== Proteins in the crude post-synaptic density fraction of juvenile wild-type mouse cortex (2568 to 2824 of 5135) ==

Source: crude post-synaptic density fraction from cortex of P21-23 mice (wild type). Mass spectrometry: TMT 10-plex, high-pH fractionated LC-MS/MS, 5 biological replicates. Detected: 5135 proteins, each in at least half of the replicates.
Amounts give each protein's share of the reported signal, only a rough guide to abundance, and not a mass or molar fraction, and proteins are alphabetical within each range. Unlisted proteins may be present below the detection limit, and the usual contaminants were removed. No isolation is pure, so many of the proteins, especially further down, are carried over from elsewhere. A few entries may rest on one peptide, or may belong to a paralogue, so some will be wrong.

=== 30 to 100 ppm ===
gene,accession,description,usual location
Abcf2,Q99LE6,ATP-binding cassette sub-family F member 2,
Abl1,P00520,Tyrosine-protein kinase ABL1,cytoplasm and cytoskeleton
Acot2,Q9QYR9,"Acyl-coenzyme A thioesterase 2, mitochondrial",mitochondrion
Actr1a,P61164,Alpha-centractin,cytoplasm and cytoskeleton
Adcy1,O88444,Adenylate cyclase type 1,membrane and cell membrane
Adcyap1r1,P70205,Pituitary adenylate cyclase-activating polypeptide type I receptor,cell membrane
Adgrl2,Q8JZZ7,Adhesion G protein-coupled receptor L2,postsynaptic cell membrane
Adss2,P46664,Adenylosuccinate synthetase isozyme 2,cytoplasm and mitochondrion
Afg1l,Q3V384,AFG1-like ATPase,mitochondrion
Agfg1,Q8K2K6,Arf-GAP domain and FG repeat-containing protein 1,nucleus and cytoplasmic vesicle
Aifm2,Q8BUE4,Ferroptosis suppressor protein 1,lipid droplet and cell membrane
Ak1,Q9R0Y5,Adenylate kinase isoenzyme 1,cytoplasm
Amer3,Q6NS69,APC membrane recruitment protein 3,cell membrane
Angel2,Q8K1C0,Protein angel homolog 2,
Anp32b,Q9EST5,Acidic leucine-rich nuclear phosphoprotein 32 family member B,nucleus
Anxa11,P97384,Annexin A11,cytoplasm and melanosome
Ap3b1,Q9Z1T1,AP-3 complex subunit beta-1,cytoplasmic vesicle and clathrin-coated vesicle membrane
Ap3m1,Q9JKC8,AP-3 complex subunit mu-1,Golgi and cytoplasmic vesicle membrane
Apbb1,Q9QXJ1,Amyloid beta precursor protein binding family B member 1,cell membrane and cytoplasm
Appl1,Q8K3H0,DCC-interacting protein 13-alpha,early endosome membrane and nucleus
Arfgef1,G3X9K3,Brefeldin A-inhibited guanine nucleotide-exchange protein 1,cytoplasm and perinuclear region
Arhgap10,Q6Y5D8,Rho GTPase-activating protein 10,cytoplasm and perinuclear region
Arhgap25,Q8BYW1,Rho GTPase-activating protein 25,
Armcx3,Q8BHS6,Armadillo repeat-containing X-linked protein 3,mitochondrion and cytoplasm
Astn2,Q80Z10,Astrotactin-2,membrane and perikaryon
Atg3,Q9CPX6,Ubiquitin-like-conjugating enzyme ATG3,cytoplasm
Atp5mf,P56135,"ATP synthase F(0) complex subunit f, mitochondrial",mitochondrion
Aurkaip1,Q9DCJ7,Small ribosomal subunit protein mS38,mitochondrion and nucleus
Avl9,Q80U56,Late secretory pathway protein AVL9 homolog,recycling endosome and membrane
B3galt6,Q91Z92,"Beta-1,3-galactosyltransferase 6",Golgi
Bckdha,P50136,"2-oxoisovalerate dehydrogenase subunit alpha, mitochondrial",mitochondrion
Bnip3,O55003,BCL2/adenovirus E1B 19 kDa protein-interacting protein 3,mitochondrion
Brinp3,Q499E0,BMP/retinoic acid-inducible neural-specific protein 3,secreted and mitochondrion
Brk1,Q91VR8,Protein BRICK1,cytoplasm and cytoskeleton
Cacybp,Q9CXW3,Calcyclin-binding protein,nucleus and cytoplasm
Camk1d,Q8BW96,Calcium/calmodulin-dependent protein kinase type 1D,cytoplasm and nucleus
Ccdc124,Q9D8X2,Coiled-coil domain-containing protein 124,cytoplasm and cytoskeleton
Ccdc93,Q7TQK5,Coiled-coil domain-containing protein 93,early endosome
Cdc23,Q8BGZ4,Cell division cycle protein 23 homolog,
Cdh9,P70407,Cadherin-9,cell membrane
Cdk5rap3,Q99LM2,CDK5 regulatory subunit-associated protein 3,endoplasmic reticulum and cytoplasm
Cemip2,Q5FWI3,Cell surface hyaluronidase,cell membrane
Chadl,E9Q7T7,Chondroadherin-like protein,secreted and extracellular space
Chmp7,Q8R1T1,Charged multivesicular body protein 7,cytoplasm and nucleus
Cmip,Q9D486,C-Maf-inducing protein,nucleus and cytoplasm
Cnn3,Q9DAW9,Calponin-3,
Commd2,Q8BXC6,COMM domain-containing protein 2,cytoplasm
Cops4,O88544,COP9 signalosome complex subunit 4,cytoplasm and nucleus
Cpeb3,Q7TN99,Cytoplasmic polyadenylation element-binding protein 3,cytoplasm and nucleus
Cpne7,Q0VE82,Copine-7,cytoplasm and nucleus
Crbn,Q8C7D2,Protein cereblon,cytoplasm and nucleus
Cryab,P23927,Alpha-crystallin B chain,cytoplasm and cytosol
Ctsd,P18242,Cathepsin D,lysosome and melanosome
Cyb5b,Q9CQX2,Cytochrome b5 type B,mitochondrion
Cyp51a1,Q8K0C4,Lanosterol 14-alpha demethylase,endoplasmic reticulum and microsome membrane
Dab2,P98078,Disabled homolog 2,cytoplasmic vesicle and clathrin-coated vesicle membrane
Dhrs7,Q9CXR1,Dehydrogenase/reductase SDR family member 7,endoplasmic reticulum
Dhx9,O70133,ATP-dependent RNA helicase A,nucleus and nucleoplasm
Dnajb12,Q9QYI4,DnaJ homolog subfamily B member 12,endoplasmic reticulum and nucleus
Dok6,Q2MHE5,Docking protein 6,
Drg1,P32233,Developmentally-regulated GTP-binding protein 1,nucleus and cytoplasm
Dtx1,Q61010,E3 ubiquitin-protein ligase DTX1,cytoplasm and nucleus
Dvl3,Q61062,Segment polarity protein dishevelled homolog DVL-3,cytoplasm
Ech1,O35459,"Delta(3,5)-Delta(2,4)-dienoyl-CoA isomerase, mitochondrial",mitochondrion and peroxisome
Eci1,P42125,"Enoyl-CoA delta isomerase 1, mitochondrial",mitochondrion
Edc3,Q8K2D3,Enhancer of mRNA-decapping protein 3,cytoplasm and p-body
Eef1e1,Q9D1M4,Eukaryotic translation elongation factor 1 epsilon-1,cytoplasm and nucleus
Efl1,Q8C0D5,Elongation factor-like GTPase 1,
Efnb2,P52800,Ephrin-B2,cell membrane and cell junction
Eif3b,Q8JZQ9,Eukaryotic translation initiation factor 3 subunit B,cytoplasm and stress granule
Eif3f,Q9DCH4,Eukaryotic translation initiation factor 3 subunit F,cytoplasm
Eloa,Q8CB77,Elongin-A,nucleus
Eml4,Q3UMY5,Echinoderm microtubule-associated protein-like 4,cytoplasm and cytoskeleton
Erbb4,Q61527,Receptor tyrosine-protein kinase erbB-4,cell membrane and nucleus
Faf2,Q3TDN2,FAS-associated factor 2,cytoplasm and lipid droplet
Fam168a,Q8BGZ2,Protein FAM168A,
Fam98b,Q80VD1,Protein FAM98B,nucleus and cytoplasm
Far1,Q922J9,Fatty acyl-CoA reductase 1,peroxisome
Fcho2,Q3UQN2,F-BAR domain only protein 2,membrane and clathrin-coated pit
Fgd1,P52734,"FYVE, RhoGEF and PH domain-containing protein 1",cytoplasm and cell projection
Fkbp4,P30416,Peptidyl-prolyl cis-trans isomerase FKBP4,cytoplasm and cytosol
Flrt3,Q8BGT1,Leucine-rich repeat transmembrane protein FLRT3,cell membrane and presynaptic cell membrane
Fn1,P11276,Fibronectin,secreted and extracellular space
Gatb,Q99JT1,"Glutamyl-tRNA(Gln) amidotransferase subunit B, mitochondrial",mitochondrion
Gclm,O09172,Glutamate--cysteine ligase regulatory subunit,
Git2,Q9JLQ2,ARF GTPase-activating protein GIT2,
Gja1,P23242,Gap junction alpha-1 protein,cell membrane and cell junction
Glra3,Q91XP5,Glycine receptor subunit alpha-3,postsynaptic cell membrane and synapse
Gltp,Q9JL62,Glycolipid transfer protein,cytoplasm
Gpi,P06745,Glucose-6-phosphate isomerase,cytoplasm and secreted
Gramd1a,Q8VEF1,Protein Aster-A,endoplasmic reticulum and cell membrane
Gramd4,Q8CB44,GRAM domain-containing protein 4,mitochondrion and endoplasmic reticulum
Hapln4,Q80WM4,Hyaluronan and proteoglycan link protein 4,secreted and extracellular space
Hcn2,O88703,Potassium/sodium hyperpolarization-activated cyclic nucleotide-gated channel 2,cell membrane
Hcn3,O88705,Potassium/sodium hyperpolarization-activated cyclic nucleotide-gated channel 3,cell membrane
Hdac1,O09106,Histone deacetylase 1,nucleus
Hdac11,Q91WA3,Histone deacetylase 11,nucleus
Hdgfl3,Q9JMG7,Hepatoma-derived growth factor-related protein 3,nucleus
Hsd17b8,P50171,(3R)-3-hydroxyacyl-CoA dehydrogenase,mitochondrion
Iars2,Q8BIJ6,"Isoleucine--tRNA ligase, mitochondrial",mitochondrion
Il1rapl1,P59823,Interleukin-1 receptor accessory protein-like 1,cell membrane and cytoplasm
Isoc2a,P85094,Isochorismatase domain-containing protein 2A,cytoplasm and nucleus
Itih2,Q61703,Inter-alpha-trypsin inhibitor heavy chain H2,secreted
Itm2b,O89051,Integral membrane protein 2B,Golgi and cell membrane
Jak1,P52332,Tyrosine-protein kinase JAK1,endomembrane system
Kcnab1,P63143,Voltage-gated potassium channel subunit beta-1,cytoplasm and membrane
Kcnd3,Q9Z0V1,A-type voltage-gated potassium channel KCND3,cell membrane and sarcolemma
Kcnh2,O35219,Voltage-gated inwardly rectifying potassium channel KCNH2,cell membrane
Keap1,Q9Z2X8,Kelch-like ECH-associated protein 1,cytoplasm and nucleus
Kgd4,Q9CQX8,Alpha-ketoglutarate dehydrogenase component 4,mitochondrion
Lamtor2,Q9JHS3,Ragulator complex protein LAMTOR2,late endosome membrane and lysosome
Limd2,Q8BGB5,LIM domain-containing protein 2,cytoplasm and nucleus
Lmln,Q8BMN4,Leishmanolysin-like peptidase,cytoplasm and lipid droplet
Lrch3,Q8BVU0,DISP complex protein LRCH3,cytoplasm
Lrpap1,P55302,Alpha-2-macroglobulin receptor-associated protein,rough endoplasmic reticulum lumen and endoplasmic reticulum
Lrrc4b,P0C192,Leucine-rich repeat-containing protein 4B,membrane and presynaptic cell membrane
Lrrc8b,Q5DU41,Volume-regulated anion channel subunit LRRC8B,cell membrane and endoplasmic reticulum
Lsm6,P62313,U6 snRNA-associated Sm-like protein LSm6,cytoplasm and nucleus
Lyrm4,Q8K215,LYR motif-containing protein 4,mitochondrion and nucleus
Map2k2,Q63932,Dual specificity mitogen-activated protein kinase kinase 2,cytoplasm and membrane
Map3k4,O08648,Mitogen-activated protein kinase kinase kinase 4,cytoplasm and perinuclear region
Map6d1,Q14BB9,MAP6 domain-containing protein 1,Golgi and cytoplasm
Mapk9,Q9WTU6,Mitogen-activated protein kinase 9,cytoplasm and nucleus
Mbd3,Q9Z2D8,Methyl-CpG-binding domain protein 3,nucleus and chromosome
Mcts1,Q9DB27,Malignant T-cell-amplified sequence 1,cytoplasm
Mios,Q8VE19,GATOR2 complex protein MIOS,lysosome
Mlycd,Q99J39,"Malonyl-CoA decarboxylase, mitochondrial",cytoplasm and mitochondrion
Mras,O08989,Ras-related protein M-Ras,cell membrane
Mrpl22,Q8BU88,Large ribosomal subunit protein uL22m,mitochondrion
Mrpl32,Q9DCI9,Large ribosomal subunit protein bL32m,mitochondrion
Mrps23,Q8VE22,Small ribosomal subunit protein mS23,mitochondrion
Mrps25,Q9D125,Small ribosomal subunit protein mS25,mitochondrion
Mrps26,Q80ZS3,Small ribosomal subunit protein mS26,mitochondrion
Mta2,Q9R190,Metastasis-associated protein MTA2,nucleus
Mtg1,Q8R2R6,Mitochondrial ribosome-associated GTPase 1,mitochondrion
Naa35,Q6PHQ8,"N-alpha-acetyltransferase 35, NatC auxiliary subunit",cytoplasm
Napa,Q9DB05,Alpha-soluble NSF attachment protein,cell membrane
Ndrg1,Q62433,Protein NDRG1,cytoplasm and cytosol
Nek1,P51954,Serine/threonine-protein kinase Nek1,nucleus and cytoplasm
Nek6,Q9ES70,Serine/threonine-protein kinase Nek6,cytoplasm and nucleus
Nexn,Q7TPW1,Nexilin,cytoplasm and cytoskeleton
Nfx1,B1AY10,Transcriptional repressor NF-X1,nucleus
Niban2,Q8R1F1,Protein Niban 2,cytoplasm and cytosol
Nme3,Q9WV85,Nucleoside diphosphate kinase 3,mitochondrion and cytoplasm
Nova1,Q9JKN6,RNA-binding protein Nova-1,nucleus
Npepps,Q11011,Puromycin-sensitive aminopeptidase,cytoplasm and cytosol
Nsdhl,Q9R1J0,"Sterol-4-alpha-carboxylate 3-dehydrogenase, decarboxylating",endoplasmic reticulum and lipid droplet
Nuak1,Q641K5,NUAK family SNF1-like kinase 1,nucleus and cytoplasm
Nudt21,Q9CQF3,Cleavage and polyadenylation specificity factor subunit 5,nucleus and cytoplasm
Nudt3,Q9JI46,Diphosphoinositol polyphosphate phosphohydrolase 1,cytoplasm and nucleus
Osbpl11,Q8CI95,Oxysterol-binding protein-related protein 11,late endosome membrane and Golgi
Otub1,Q7TQI3,Ubiquitin thioesterase OTUB1,cytoplasm
Otud7a,Q8R554,OTU domain-containing protein 7A,cytoplasm and nucleus
Pacs2,Q3V3Q7,Phosphofurin acidic cluster sorting protein 2,endoplasmic reticulum and mitochondrion
Pard3,Q99NH2,Partitioning defective 3 homolog,cytoplasm and endomembrane system
Pbxip1,Q3TVI8,Pre-B-cell leukemia transcription factor-interacting protein 1,cytoplasm and cytoskeleton
Pcyt2,Q922E4,Ethanolamine-phosphate cytidylyltransferase,
Pelo,Q80X73,Protein pelota homolog,cytoplasm
Pex19,Q8VCI5,Peroxisomal biogenesis factor 19,cytoplasm and peroxisome
Pi4k2a,Q2TBE6,Phosphatidylinositol 4-kinase type 2-alpha,Golgi and membrane raft
Pik3r2,O08908,Phosphatidylinositol 3-kinase regulatory subunit beta,
Pkn1,P70268,Serine/threonine-protein kinase N1,cytoplasm and nucleus
Plcl1,Q3USB7,Inactive phospholipase C-like protein 1,cytoplasm
Por,P37040,NADPH--cytochrome P450 reductase,endoplasmic reticulum
Ppp4r4,Q8C0Y0,Serine/threonine-protein phosphatase 4 regulatory subunit 4,cytoplasm
Prdx5,P99029,"Peroxiredoxin-5, mitochondrial",mitochondrion and cytoplasm
Prelid3a,Q8VE85,PRELI domain containing protein 3A,mitochondrion
Prickle1,Q3U5C7,Prickle-like protein 1,nucleus and cytoplasm
Prune2,Q52KR3,Protein prune homolog 2,cytoplasm
Psmd5,Q8BJY1,26S proteasome non-ATPase regulatory subunit 5,
Psmd6,Q99JI4,26S proteasome non-ATPase regulatory subunit 6,
Ptbp1,P17225,Polypyrimidine tract-binding protein 1,nucleus
Ptcd2,Q8R3K3,"Pentatricopeptide repeat-containing protein 2, mitochondrial",mitochondrion
Ptk7,Q8BKG3,Inactive tyrosine-protein kinase 7,membrane and cell junction
Ptprg,Q05909,Receptor-type tyrosine-protein phosphatase gamma,membrane
Q9WVC2,Q9WVC2,,
Rab30,Q923S9,Ras-related protein Rab-30,membrane and Golgi
Rab5a,Q9CQD1,Ras-related protein Rab-5A,cell membrane and early endosome membrane
Rad23b,P54728,UV excision repair protein RAD23 homolog B,nucleus and cytoplasm
Ranbp6,Q8BIV3,Ran-binding protein 6,cytoplasm and nucleus
Rida,P52760,2-iminobutanoate/2-iminopropanoate deaminase,cytoplasm and nucleus
Rims3,Q80U57,Regulating synaptic membrane exocytosis protein 3,synapse
Ripor1,Q68FE6,Rho family-interacting cell polarization regulator 1,cytoplasm and Golgi
Rmc1,Q8VC42,Regulator of MON1-CCZ1 complex,lysosome and late endosome membrane
Rmnd1,Q8CI78,Required for meiotic nuclear division protein 1 homolog,mitochondrion
RO60,O08848,RNA-binding protein Ro60,cytoplasm
Rras,P10833,Ras-related protein R-Ras,cell membrane
Rsu1,Q01730,Ras suppressor protein 1,
Rufy1,Q8BIJ7,RUN and FYVE domain-containing protein 1,early endosome membrane
Sap18,O55128,Histone deacetylase complex subunit SAP18,nucleus and cytoplasm
Sarm1,Q6PDS3,NAD(+) hydrolase SARM1,cytoplasm and cell projection
Scn8a,Q9WTU3,Sodium channel protein type 8 subunit alpha,cell membrane and cell projection
Scp2,P32020,Sterol carrier protein 2,cytoplasm and peroxisome
Seh1l,Q8R2U0,Nucleoporin SEH1,chromosome and centromere
Selenof,Q9ERR7,Selenoprotein F,endoplasmic reticulum
Sema4a,Q62178,Semaphorin-4A,cell membrane
Serac1,Q3U213,Protein SERAC1,mitochondrion and endoplasmic reticulum
Sgsm1,Q8BPQ7,Small G protein signaling modulator 1,Golgi and cytoplasm
Sgsm2,Q80U12,Small G protein signaling modulator 2,cytoplasm and melanosome
Sh2b1,Q91ZM2,SH2B adapter protein 1,cytoplasm and membrane
Sh3gl2,Q62420,Endophilin-A1,cytoplasm and membrane
Slc25a16,Q8C0K5,Solute carrier family 25 member 16,mitochondrion
Slc2a1,P17809,"Solute carrier family 2, facilitated glucose transporter member 1",cell membrane and photoreceptor inner segment
Slc39a12,Q5FWH7,Zinc transporter ZIP12,membrane
Slc4a3,P16283,Anion exchange protein 3,cell membrane
Slit1,Q80TR4,Slit homolog 1 protein,secreted
Slit3,Q9WVB4,Slit homolog 3 protein,secreted
Slitrk5,Q810B7,SLIT and NTRK-like protein 5,membrane
Smurf1,Q9CUN6,E3 ubiquitin-protein ligase SMURF1,cytoplasm and cell membrane
Snw1,Q9CSN1,SNW domain-containing protein 1,nucleus
Snx30,Q8CE50,Sorting nexin-30,early endosome membrane
Snx4,Q91YJ2,Sorting nexin-4,early endosome and early endosome membrane
Spats2l,Q91WJ7,SPATS2-like protein,cytoplasm and nucleus
Spcs2,Q9CYN2,Signal peptidase complex subunit 2,endoplasmic reticulum
Sqstm1,Q64337,Sequestosome-1,cytoplasmic vesicle and autophagosome
Stim2,P83093,Stromal interaction molecule 2,endoplasmic reticulum
Stox2,Q499E5,Storkhead-box protein 2,
Syt13,Q9EQT6,Synaptotagmin-13,cytoplasmic vesicle membrane
Tafa5,Q91WE9,Chemokine-like protein TAFA-5,secreted
Tbc1d23,Q8K0F1,TBC1 domain family member 23,Golgi and cytoplasmic vesicle
Tbc1d9b,Q5SVR0,TBC1 domain family member 9B,membrane
Tbce,Q8CIV8,Tubulin-specific chaperone E,cytoplasm and cytoskeleton
Th,P24529,Tyrosine 3-monooxygenase,cytoplasm and perinuclear region
Them6,Q80ZW2,Protein THEM6,secreted
Tkfc,Q8VC30,Triokinase/FMN cyclase,
Tmcc1,Q69ZZ6,Transmembrane and coiled-coil domains protein 1,endoplasmic reticulum
Tmed9,Q99KF1,Transmembrane emp24 domain-containing protein 9,endoplasmic reticulum and Golgi
Tmem109,Q3UBX0,Voltage-gated monoatomic cation channel TMEM109,nucleus and endoplasmic reticulum
Tmem132a,Q922P8,Transmembrane protein 132A,Golgi and endoplasmic reticulum
Tmx1,Q8VBT0,Thioredoxin-related transmembrane protein 1,endoplasmic reticulum and mitochondrion
Tmx4,Q8C0L0,Thioredoxin-related transmembrane protein 4,nucleus and endoplasmic reticulum
Tnks,Q6PFX9,Poly [ADP-ribose] polymerase tankyrase-1,cytoplasm and Golgi
Top3b,Q9Z321,DNA topoisomerase 3-beta-1,
Trak1,Q6PD31,Trafficking kinesin-binding protein 1,cytoplasm and nucleus
Trappc4,Q9ES56,Trafficking protein particle complex subunit 4,postsynaptic cell membrane and Golgi
Trappc6b,Q9D289,Trafficking protein particle complex subunit 6B,Golgi and endoplasmic reticulum
Uba2,Q9Z1F9,SUMO-activating enzyme subunit 2,cytoplasm and nucleus
Ube2k,P61087,Ubiquitin-conjugating enzyme E2 K,cytoplasm
Ube2q1,Q7TSS2,Ubiquitin-conjugating enzyme E2 Q1,nucleus and cell projection
Ube4a,E9Q735,Ubiquitin conjugation factor E4 A,cytoplasm
Ubl4a,P21126,Ubiquitin-like protein 4A,cytoplasm and cytosol
Ugt8,Q64676,2-hydroxyacylsphingosine 1-beta-galactosyltransferase,membrane and endoplasmic reticulum
Ulk2,Q9QY01,Serine/threonine-protein kinase ULK2,cytoplasmic vesicle membrane
Usp14,Q9JMA1,Ubiquitin carboxyl-terminal hydrolase 14,cytoplasm and cell membrane
Usp30,Q3UN04,Ubiquitin carboxyl-terminal hydrolase 30,mitochondrion
Vasp,P70460,Vasodilator-stimulated phosphoprotein,cytoplasm and cytoskeleton
Vps4b,P46467,Vacuolar protein sorting-associated protein 4B,late endosome membrane
Vps8,Q0P5W1,Vacuolar protein sorting-associated protein 8 homolog,
Vti1a,O89116,Vesicle transport through interaction with t-SNAREs homolog 1A,Golgi
Wasf2,Q8BH43,Actin-binding protein WASF2,cytoplasm and cytoskeleton
Wdr41,Q3UDP0,WD repeat-containing protein 41,cytoplasm
Wdr59,Q8C0M0,GATOR2 complex protein WDR59,lysosome
Wdr82,Q8BFQ4,WD repeat-containing protein 82,nucleus and chromosome
Wwp2,Q9DBH0,NEDD4-like E3 ubiquitin-protein ligase WWP2,nucleus
Xrn1,P97789,5'-3' exoribonuclease 1,cytoplasm
Zfpl1,Q9DB43,Zinc finger protein-like 1,Golgi
Zswim8,Q3UHH1,Zinc finger SWIM domain-containing protein 8,cytoplasm and cytosol